**hmg-12 (High mobility group protein hmg-12), Caenorhabditis elegans [G5EDQ2]**

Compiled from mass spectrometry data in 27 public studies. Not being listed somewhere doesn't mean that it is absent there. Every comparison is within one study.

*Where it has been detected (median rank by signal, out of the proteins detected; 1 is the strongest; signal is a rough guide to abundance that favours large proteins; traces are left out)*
* gonad: rank 590 of 2500 (1 study)
* L4 larva: rank 1000 of 6000 (1 study)
* germline: rank 360 of 720 (1 study)
* whole animal: rank 930 of 4300 (5 studies, 280 to 1500)
* gravid adult: rank 860 of 3400 (1 study)
* young adult: rank 1100 of 4900 (3 studies, 750 to 2200)
* whole body: rank 1200 of 5200 (6 studies, 450 to 2200)
* whole organism: rank 1100 of 4100 (6 studies, 740 to 1600)
* whole worm: rank 770 of 1400 (1 study)
* adult worm: rank 1200 of 1900 (1 study)

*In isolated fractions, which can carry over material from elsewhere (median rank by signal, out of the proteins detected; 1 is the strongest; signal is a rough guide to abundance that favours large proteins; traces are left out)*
* L4 larva, mitochondria: rank 1300 of 5900 (1 study)

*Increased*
* single whole adult Caenorhabditis elegans worms; adult day 10 vs adult day 1: 1.7-fold (n=10)
* single whole adult Caenorhabditis elegans worms; adult day 10 vs adult day 5: 1.7-fold (n=10)
* whole L1 larvae of Caenorhabditis elegans; lin-52(n771) mutant vs wild type, both mock-treated: 1.6-fold (n=5)
* whole L1 larvae of Caenorhabditis elegans (wild type N2); UV-B (60 mJ/cm2, 6 h) vs mock treatment: 1.5-fold (n=5)
* insoluble protein aggregates from Caenorhabditis elegans; day 6 vs day 0, wild type: 3-fold (n=3)
* whole adult C. elegans worms; day 5 vs day 1 of adulthood, wild type: 2.1-fold (n=4)
* whole adult C. elegans worms; day 15 vs day 1 of adulthood, wild type: 1.7-fold (n=4)

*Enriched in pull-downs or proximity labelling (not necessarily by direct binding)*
* GFP-Trap pull-downs from mitochondrial fractions of Caenorhabditis elegans day 1 adults; mitoUFD pull-down vs mitoGFP control pull-down: quantified only in mitoUFD bait (n=4)

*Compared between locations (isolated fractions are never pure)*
* Caenorhabditis elegans; gonad vs intestine, single-worm tissue: 16-fold higher (n=6)
* Caenorhabditis elegans; gonad vs intestine, tissue pooled from five worms: 5.8-fold higher (n=4)
* Caenorhabditis elegans; gonad vs intestine: 11-fold higher (n=3)